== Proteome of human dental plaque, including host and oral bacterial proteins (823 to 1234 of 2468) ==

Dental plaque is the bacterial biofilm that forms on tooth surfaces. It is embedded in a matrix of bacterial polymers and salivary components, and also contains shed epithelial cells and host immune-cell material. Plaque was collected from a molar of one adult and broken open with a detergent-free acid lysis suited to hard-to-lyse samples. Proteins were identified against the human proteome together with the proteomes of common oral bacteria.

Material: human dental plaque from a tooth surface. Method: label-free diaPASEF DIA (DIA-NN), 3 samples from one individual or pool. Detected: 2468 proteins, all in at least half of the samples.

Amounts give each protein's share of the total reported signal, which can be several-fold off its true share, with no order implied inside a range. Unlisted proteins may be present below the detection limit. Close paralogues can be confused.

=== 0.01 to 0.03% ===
Alpha-2-macroglobulin-like protein 1 (A2ML1) from Homo sapiens; Aconitate hydratase (acnA) from Actinomyces viscosus; Acyl carrier protein (acpP) from Prevotella intermedia; Alkyl hydroperoxide reductase AhpD (ahpD) from Actinomyces viscosus; Alpha-2-HS-glycoprotein (AHSG) from Homo sapiens; Alanine--tRNA ligase (alaS) from Neisseria sicca; AN27039_0079; AN27039_0098; AN27039_0235; AN27039_0365; AN27039_0409; AN27039_0551; AN27039_0554; AN27039_0596; AN27039_0634; AN27039_0662.
AN27039_0761; AN27039_0799; AN27039_0823; AN27039_0865; AN27039_0897; AN27039_1207; AN27039_1246; AN27039_1351; AN27039_1604; AN27039_1605; AN27039_1657; AN27039_1668; AN27039_1719; AN27039_1776; AN27039_1779; AN27039_1873.
AN27039_1923; AN27039_1928; AN27039_1972; AN27039_2009; AN27039_2085; AN27039_2366; AN27039_2408; AN27039_2476; AN27039_2528; AN27039_2597; AN27039_2801; AN27039_2865; AN27039_2896; AN27039_2934; Annexin A11 (ANXA11) from Homo sapiens; Apolipoprotein A-II (APOA2) from Homo sapiens.
Apolipoprotein B-100 (APOB) from Homo sapiens; Ornithine carbamoyltransferase (arcB) from Streptococcus sanguinis; Aspartate ammonia-lyase (aspA) from Actinomyces viscosus; ATP synthase subunit alpha (atpA) from Neisseria sicca; BMP family ABC transporter substrate-binding protein (B7692_06095) from Streptococcus mitis; Bacterioferritin (bfr) from Neisseria sicca; CarD family transcriptional regulator (BKH13_09825) from Actinomyces naeslundii; BPI fold-containing family A member 2 (BPIFA2) from Homo sapiens; ADP-ribosyl cyclase/cyclic ADP-ribose hydrolase 2 (BST1) from Homo sapiens; Complement C4-A (C4A) from Homo sapiens; Calmodulin-1 (CALM1) from Homo sapiens; Calmodulin-like protein 3 (CALML3) from Homo sapiens; Calmodulin-like protein 5 (CALML5) from Homo sapiens; Calreticulin (CALR) from Homo sapiens; F-actin-capping protein subunit alpha-1 (CAPZA1) from Homo sapiens; F-actin-capping protein subunit beta (CAPZB) from Homo sapiens.
Caspase-14 (CASP14) from Homo sapiens; Carbonyl reductase [NADPH] 1 (CBR1) from Homo sapiens; CD59 glycoprotein (CD59) from Homo sapiens; CD9 antigen (CD9) from Homo sapiens; Sugar diacid regulator (cdaR) from Actinomyces viscosus; Cell division control protein 42 homolog (CDC42) from Homo sapiens; Cell adhesion molecule CEACAM8 (CEACAM8) from Homo sapiens; Complement factor H (CFH) from Homo sapiens; Creatine kinase B-type (CKB) from Homo sapiens; DNA-binding response regulator (CLI71_02130) from Prevotella intermedia; Chloride intracellular channel protein 1 (CLIC1) from Homo sapiens; Probable ATP-dependent Clp protease ATP-binding subunit (clpC) from Actinomyces viscosus; ATP-dependent Clp protease ATP-binding subunit ClpX (clpX) from Streptococcus sanguinis; Collagen alpha-1(I) chain (COL1A1) from Homo sapiens; Collagen alpha-2(I) chain (COL1A2) from Homo sapiens; Collagen alpha-2(VI) chain (COL6A2) from Homo sapiens.
cooS; Ceruloplasmin (CP) from Homo sapiens; Copine-3 (CPNE3) from Homo sapiens; Cellular retinoic acid-binding protein 2 (CRABP2) from Homo sapiens; Alpha-crystallin B chain (CRYAB) from Homo sapiens; RNA helicase (cshA) from Actinomyces viscosus; NADPH oxidase 2 (CYBB) from Homo sapiens; Phosphoenolpyruvate synthase (CYK00_01285) from Neisseria sicca; Alpha-1,4 glucan phosphorylase (CYK00_01605) from Neisseria sicca; 6-phosphogluconate dehydrogenase, decarboxylating (CYK00_01970) from Neisseria sicca; Transcriptional regulator (CYK00_02470) from Neisseria sicca; Ferrous iron transporter (CYK00_04650) from Neisseria sicca; Glutathione peroxidase (CYK00_06530) from Neisseria sicca; Alcohol dehydrogenase (CYK00_08895) from Neisseria sicca; Peptidyl-prolyl cis-trans isomerase (CYK00_09505) from Neisseria sicca; Aspartokinase (CYK00_09730) from Neisseria sicca.
30S ribosomal protein S1 (CYK00_09775) from Neisseria sicca; Carboxymuconolactone decarboxylase family protein (CYK00_09930) from Neisseria sicca; branched-chain-amino-acid transaminase (CYK00_10875) from Neisseria sicca; Butanediol dehydrogenase (CYK00_12130) from Neisseria sicca; cysS; Acyl-CoA-binding protein (DBI) from Homo sapiens; ATP-dependent RNA helicase DDX3X (DDX3X) from Homo sapiens; Chaperone protein DnaK (dnaK) from Prevotella intermedia; dnaK; Desmoglein-1 (DSG1) from Homo sapiens; 1-deoxy-D-xylulose-5-phosphate synthase (dxs) from Actinomyces viscosus; Elongation factor 1-gamma (EEF1G) from Homo sapiens; efp; Eukaryotic initiation factor 4A-I (EIF4A1) from Homo sapiens; Eukaryotic translation initiation factor 5A-1 (EIF5A) from Homo sapiens; PTS system sucrose-specific EIIBCA component (EII39_00940) from Streptococcus sanguinis.
CsbD family protein (EII39_03725) from Streptococcus sanguinis; SPFH domain-containing protein (EII39_10785) from Streptococcus sanguinis; Propionyl-CoA carboxylase beta chain (EII40_01450) from Tannerella forsythia; Malate dehydrogenase (EII40_06515) from Tannerella forsythia; Epiplakin (EPPK1) from Homo sapiens; GTPase Era (era) from Streptococcus mitis; ERO1-like protein alpha (ERO1A) from Homo sapiens; Ezrin (EZR) from Homo sapiens; fabD; fabZ; Long-chain-fatty-acid--CoA ligase (fadD_1) from Actinomyces viscosus; Protein FAM25A (FAM25A) from Homo sapiens; Fructose-1,6-bisphosphate aldolase (fba) from Prevotella intermedia; Formate--tetrahydrofolate ligase (fhs) from Fusobacterium nucleatum; Peptidyl-prolyl cis-trans isomerase FKBP1A (FKBP1A) from Homo sapiens; Ethanolamine utilization microcompartment protein EutM (FN0083) from Fusobacterium nucleatum.
Glutaconyl-CoA decarboxylase A subunit (FN0204) from Fusobacterium nucleatum; 2-hydroxyglutaryl-CoA dehydratase (FN0208) from Fusobacterium nucleatum; Glutamate dehydrogenase (FN0488) from Fusobacterium nucleatum; Acetyl-CoA C-acetyltransferase (FN0495) from Fusobacterium nucleatum; Fibronectin (FN1) from Homo sapiens; Acyl-CoA dehydrogenase (FN1535) from Fusobacterium nucleatum; ftsE; ftsZ; Cell division protein FtsZ (ftsZ) from Neisseria sicca; Elongation factor G (fusA) from Actinomyces viscosus; Elongation factor G (fusA) from Neisseria sicca; UDP-glucose 4-epimerase (galE) from Actinomyces viscosus; Glyceraldehyde-3-phosphate dehydrogenase (gap) from Fusobacterium nucleatum; gatA; Glucose-1-phosphate adenylyltransferase (glgC) from Actinomyces viscosus; Alpha-1,4-glucan:maltose-1-phosphate maltosyltransferase (glgE1) from Actinomyces viscosus.
Glycolipid transfer protein (GLTP) from Homo sapiens; Glutamate--tRNA ligase (gltX) from Actinomyces viscosus; glyQS; Guanine nucleotide-binding protein G(i) subunit alpha-2 (GNAI2) from Homo sapiens; Guanine nucleotide-binding protein G(I)/G(S)/G(T) subunit beta-1 (GNB1) from Homo sapiens; 2,3-bisphosphoglycerate-dependent phosphoglycerate mutase (gpmA) from Neisseria sicca; groES; Glutathione S-transferase omega-1 (GSTO1) from Homo sapiens; Inosine-5'-monophosphate dehydrogenase (guaB) from Neisseria sicca; Histone H1.4 (H1-4) from Homo sapiens; hisA; HMPREF9200_0169; HMPREF9200_0361; HMPREF9200_0597; HMPREF9200_1087; Heterogeneous nuclear ribonucleoprotein A1 (HNRNPA1) from Homo sapiens.
Histidine-rich glycoprotein (HRG) from Homo sapiens; Heat shock protein HSP 90-alpha (HSP90AA1) from Homo sapiens; Heat shock protein HSP 90-beta (HSP90AB1) from Homo sapiens; Endoplasmin (HSP90B1) from Homo sapiens; Endoplasmic reticulum chaperone BiP (HSPA5) from Homo sapiens; Isocitrate dehydrogenase [NADP] cytoplasmic (IDH1) from Homo sapiens; Isocitrate dehydrogenase [NADP], mitochondrial (IDH2) from Homo sapiens; Inositol 2-dehydrogenase (idhA) from Actinomyces viscosus; Immunoglobulin lambda variable 3-9 (IGLV3-9) from Homo sapiens; Acetolactate synthase (ilvB1) from Actinomyces viscosus; Ketol-acid reductoisomerase (NADP(+)) (ilvC) from Neisseria sicca; Dihydroxy-acid dehydratase (ilvD) from Actinomyces viscosus; Inosine-5'-monophosphate dehydrogenase 2 (IMPDH2) from Homo sapiens; Inositol 2-dehydrogenase (iolG_2) from Actinomyces viscosus; ispG; Inter-alpha-trypsin inhibitor heavy chain H2 (ITIH2) from Homo sapiens.
L-lysine 2,3-aminomutase (kamA) from Fusobacterium nucleatum; 2-amino-3-ketobutyrate coenzyme A ligase (kbl) from Prevotella intermedia; Keratin, type I cytoskeletal 15 (KRT15) from Homo sapiens; Keratin, type I cuticular Ha6 (KRT36) from Homo sapiens; Keratin, type II cytoskeletal 8 (KRT8) from Homo sapiens; Galactose-6-phosphate isomerase subunit LacB (lacB-2) from Streptococcus sanguinis; 3-isopropylmalate dehydrogenase (leuB) from Neisseria sicca; Lactoperoxidase (LPO) from Homo sapiens; Levansucrase (lsdA) from Actinomyces viscosus; Leukotriene A-4 hydrolase (LTA4H) from Homo sapiens; Diaminopimelate decarboxylase (lysA) from Actinomyces viscosus; Aspartokinase (lysC) from Actinomyces viscosus; 4-alpha-glucanotransferase (malQ) from Actinomyces viscosus; Extracellular solute-binding protein (malX) from Streptococcus sanguinis; Mercuric reductase (merA_1) from Actinomyces viscosus; S-adenosylmethionine synthase (metK) from Tannerella forsythia.
Myeloid cell nuclear differentiation antigen (MNDA) from Homo sapiens; Nicotinamide phosphoribosyltransferase (NAMPT) from Homo sapiens; Uncharacterized periplasmic iron-binding protein HI_0362 (NCTC10951_00183) from Actinomyces viscosus; Iron-sulfur cluster insertion protein ErpA (NCTC10951_00552) from Actinomyces viscosus; DUF7926 domain-containing protein (NCTC10951_00587) from Actinomyces viscosus; Nitrous oxide reductase family maturation protein NosD (NCTC10951_01066) from Actinomyces viscosus; DivIVA domain repeat protein (NCTC10951_01133) from Actinomyces viscosus; Translocation protein TolB (NCTC10951_01791) from Actinomyces viscosus; Phage shock protein A homolog (NCTC10951_02561) from Actinomyces viscosus; Universal stress protein Rv2623/MT2698 (NCTC10951_02579) from Actinomyces viscosus; Restriction endonuclease type II-like domain-containing protein (NCTC10951_02581) from Actinomyces viscosus; Protein Niban 2 (NIBAN2) from Homo sapiens; Nucleoside diphosphate kinase B (NME2) from Homo sapiens; Nitrous-oxide reductase (nosZ) from Neisseria sicca; nuoB; Oligoribonuclease (orn) from Actinomyces viscosus.
Programmed cell death 6-interacting protein (PDCD6IP) from Homo sapiens; Protein disulfide-isomerase A3 (PDIA3) from Homo sapiens; PEB1 (peb1A) from Actinomyces viscosus; ATP-dependent 6-phosphofructokinase (pfkA1) from Actinomyces viscosus; Formate acetyltransferase (pflB) from Streptococcus sanguinis; pflB; N-acetylmuramoyl-L-alanine amidase (PGLYRP2) from Homo sapiens; Formate acetyltransferase (PIOMA14_II_0111) from Prevotella intermedia; Plakophilin-1 (PKP1) from Homo sapiens; Plectin (PLEC) from Homo sapiens; Plasminogen (PLG) from Homo sapiens; Polyribonucleotide nucleotidyltransferase (pnp) from Neisseria sicca; pnp; polA; Peptidyl-prolyl cis-trans isomerase B (PPIB) from Homo sapiens; Polyphosphate kinase (ppk) from Actinomyces viscosus.
Serine/threonine-protein phosphatase 2A 65 kDa regulatory subunit A alpha isoform (PPP2R1A) from Homo sapiens; Basic salivary proline-rich protein 3 (PRB3) from Homo sapiens; Peroxiredoxin-5, mitochondrial (PRDX5) from Homo sapiens; Peroxiredoxin-6 (PRDX6) from Homo sapiens; Proteasome activator complex subunit 1 (PSME1) from Homo sapiens; Phosphocarrier protein HPr (ptsH) from Streptococcus sanguinis; purA; Bifunctional purine biosynthesis protein PurH (purH) from Actinomyces viscosus; Phosphoribosylformylglycinamidine synthase subunit PurL (purL) from Actinomyces viscosus; pycB; Pyruvate kinase (pyk) from Neisseria sicca; Pyruvate kinase (pyk) from Streptococcus mitis; Ras-related protein Rab-1B (RAB1B) from Homo sapiens; Ras-related protein Rap-1A (RAP1A) from Homo sapiens; rbpA; Protein RecA (recA) from Actinomyces viscosus.
Non-secretory ribonuclease (RNASE2) from Homo sapiens; Ribonuclease 4 (RNASE4) from Homo sapiens; Aminopeptidase B (RNPEP) from Homo sapiens; Large ribosomal subunit protein uL13 (RPL13A) from Homo sapiens; Large ribosomal subunit protein eL15 (RPL15) from Homo sapiens; Large ribosomal subunit protein uL3 (RPL3) from Homo sapiens; Large ribosomal subunit protein uL1 (rplA) from Neisseria sicca; Large ribosomal subunit protein uL1 (rplA) from Actinomyces viscosus; Large ribosomal subunit protein uL3 (rplC) from Fusobacterium nucleatum; Large ribosomal subunit protein uL3 (rplC) from Tannerella forsythia; Large ribosomal subunit protein uL4 (rplD) from Neisseria sicca; Large ribosomal subunit protein uL4 (rplD) from Fusobacterium nucleatum; Large ribosomal subunit protein uL5 (rplE) from Prevotella intermedia; Large ribosomal subunit protein bL9 (rplI) from Neisseria sicca; Large ribosomal subunit protein uL10 (rplJ) from Fusobacterium nucleatum; Large ribosomal subunit protein uL10 (rplJ) from Neisseria sicca.
Large ribosomal subunit protein bL12 (rplL) from Fusobacterium nucleatum; Large ribosomal subunit protein uL14 (rplN) from Neisseria sicca; Large ribosomal subunit protein uL15 (rplO) from Prevotella intermedia; Large ribosomal subunit protein P2 (RPLP2) from Homo sapiens; Large ribosomal subunit protein bL20 (rplT) from Streptococcus mitis; Large ribosomal subunit protein bL21 (rplU) from Fusobacterium nucleatum; Large ribosomal subunit protein uL22 (rplV) from Neisseria sicca; Large ribosomal subunit protein bL25 (rplY) from Neisseria sicca; Large ribosomal subunit protein uL30 (rpmD) from Neisseria sicca; Large ribosomal subunit protein bL31 (rpmE) from Fusobacterium nucleatum; Large ribosomal subunit protein bL31B (rpmE) from Prevotella intermedia; Large ribosomal subunit protein bL33 (rpmG) from Neisseria sicca; DNA-directed RNA polymerase subunit beta (rpoB) from Neisseria sicca; DNA-directed RNA polymerase subunit beta' (rpoC) from Neisseria sicca; DNA-directed RNA polymerase subunit beta' (rpoC) from Fusobacterium nucleatum; Small ribosomal subunit protein eS10 (RPS10) from Homo sapiens.
Small ribosomal subunit protein uS15 (RPS13) from Homo sapiens; 30S ribosomal protein S1 (rpsA) from Streptococcus sanguinis; Small ribosomal subunit protein uS4 (rpsD) from Prevotella intermedia; Small ribosomal subunit protein uS7 (rpsG) from Prevotella intermedia; Small ribosomal subunit protein uS8 (rpsH) from Tannerella forsythia; Small ribosomal subunit protein uS8 (rpsH) from Streptococcus sanguinis; Small ribosomal subunit protein uS9 (rpsI) from Neisseria sicca; Small ribosomal subunit protein uS9 (rpsI) from Fusobacterium nucleatum; Small ribosomal subunit protein uS10 (rpsJ) from Prevotella intermedia; Small ribosomal subunit protein uS13 (rpsM) from Tannerella forsythia; Small ribosomal subunit protein uS13 (rpsM) from Streptococcus sanguinis; Small ribosomal subunit protein uS19 (rpsS) from Fusobacterium nucleatum; Small ribosomal subunit protein uS19 (rpsS) from Prevotella intermedia; rpsU; Repetin (RPTN) from Homo sapiens; Protein S100-A14 (S100A14) from Homo sapiens.
Protein translocase subunit SecA (secA) from Actinomyces viscosus; Alpha-1-antichymotrypsin (SERPINA3) from Homo sapiens; Serpin B3 (SERPINB3) from Homo sapiens; Serpin B5 (SERPINB5) from Homo sapiens; Heparin cofactor 2 (SERPIND1) from Homo sapiens; UDP-4-amino-4-deoxy-L-arabinose--oxoglutarate aminotransferase (SMIM3I_00504) from Streptococcus mitis; ABC transporter, putative N-acetylneuraminate-binding protein (SMIM3I_00591) from Streptococcus mitis; Choline kinase (SMIM3I_01000) from Streptococcus mitis; pullulanase (SMIM3I_01918) from Streptococcus mitis; PTS mannose transporter subunit IIAB (sorB) from Streptococcus mitis; Sorbitol dehydrogenase (SORD) from Homo sapiens; Spectrin alpha chain, non-erythrocytic 1 (SPTAN1) from Homo sapiens; Manganese ABC transporter substrate-binding lipoprotein (ssaB) from Streptococcus sanguinis; sufC; Multiple sugar ABC transporter, ATP-binding protein (sugC) from Streptococcus mitis; Tumor-associated calcium signal transducer 2 (TACSTD2) from Homo sapiens.
Transaldolase (tal) from Neisseria sicca; Transaldolase (TALDO1) from Homo sapiens; Protein-glutamine gamma-glutamyltransferase K (TGM1) from Homo sapiens; Threonine--tRNA ligase (thrS) from Actinomyces viscosus; Talin-1 (TLN1) from Homo sapiens; Thymosin beta-10 (TMSB10) from Homo sapiens; Triosephosphate isomerase (tpiA) from Fusobacterium nucleatum; Thiol peroxidase (tpx) from Streptococcus mitis; tpx; Trehalose synthase (treT) from Actinomyces viscosus; tRNA uridine(34) hydroxylase (trhO) from Streptococcus mitis; trpB; Anthranilate phosphoribosyltransferase (trpD_1) from Actinomyces viscosus; Thioredoxin (trxA) from Streptococcus sanguinis; Elongation factor Ts (tsf) from Tannerella forsythia; Large ribosomal subunit assembly factor BipA (typA) from Actinomyces viscosus.
UPI000005134A; UPI00000DC720; UPI00000E2D42; UPI00000E2FB2; UPI00000E491C; UPI0000128F1C; UPI000012D26E; UPI00001350AE; UPI0000168596; UPI00001BEB66; UPI00004C6907; UPI00004C6DD0; UPI000174FB32; UPI0001B9F1B5; UPI0001BEE18C; UPI0001BEE485.
UPI0001BEE509; UPI0001BEE534; UPI0001CC549B; UPI0001CC551D; UPI0001CC569C; UPI0001CC5888; UPI0001CC588B; UPI0001CC58F5; UPI0001CC5C1A; UPI0001DDC5DF; UPI0001DDC5E8; UPI0001DDC836; UPI0001DDC92A; UPI0001DDD3B1; UPI0001E0FAC2; UPI0001E0FB79.
UPI0001E5353D; UPI0001E5355E; UPI0001F1338D; UPI0001F88C86; UPI0001F89023; UPI0001F89245; UPI0001F8956C; UPI0001F8985A; UPI0001FC1393; UPI0002018D4B; UPI00020F040C; UPI00020F2929; UPI000217A391; UPI00021D4077; UPI00025833DD; UPI00025834A0.
UPI000258385E; UPI000258411D; UPI00025B1FAC; UPI000280D967; UPI00030D4528; UPI00066A76DF; UPI00066EEBBD; UPI0006C1E257; UPI0007E2F7BF; UPI0008A1C65B; UPI0008A3C1A1; UPI0008A53A29; UPI0008AA567F; UPI000BAE297F; UPI000BBD18DB; UPI000BE76EC6.
UPI000F77D192; UPI000F799ACD; UPI000F7B1FE2; UPI000F7B63D7; UPI0010123407; UPI0020005CBC; UPI0020009E40; UPI002000F5E2; UPI0020011062; UPI0020018FA0; UPI002001C608; UPI002552D605; UPI002554C467; UPI002554D539; UPI0025563EEF; UPI002556FD64.
UPI002557193C; UPI00255753E8; UPI002557C3B2; UPI0028FE87D5; UPI0029000512; Vasodilator-stimulated phosphoprotein (VASP) from Homo sapiens; Transitional endoplasmic reticulum ATPase (VCP) from Homo sapiens; Non-selective voltage-gated ion channel VDAC2 (VDAC2) from Homo sapiens; Pantetheine hydrolase VNN2 (VNN2) from Homo sapiens; Y-box-binding protein 3 (YBX3) from Homo sapiens; 14-3-3 protein beta/alpha (YWHAB) from Homo sapiens; 14-3-3 protein gamma (YWHAG) from Homo sapiens.